## Vitis vinifera VIT_09s0002g00810 – (S)-2-hydroxy-acid oxidase

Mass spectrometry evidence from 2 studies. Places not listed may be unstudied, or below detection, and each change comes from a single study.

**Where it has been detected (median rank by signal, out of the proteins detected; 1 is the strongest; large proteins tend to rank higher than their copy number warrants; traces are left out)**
- leaf (Vitis vinifera with Grapevine red blotch virus) — #1600 of 3000 (1 study)
- leaf — #1600 of 2900 (1 study)
- leaf petiole (Vitis vinifera with Grapevine red blotch virus) — #1900 of 4000 (1 study)
- young leaf — #1500 of 2400 (1 study)
- leaf petiole — #2200 of 3900 (1 study)

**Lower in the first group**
- veraison vs pre-veraison, in berry mesocarp of Niagara Rosada grapevine: 6.1× (n=3)
- post-veraison vs pre-veraison, in berry mesocarp of Niagara Rosada grapevine: 42× (n=3)
- post-veraison vs veraison, in berry mesocarp of Niagara Rosada grapevine: 6.8× (n=3)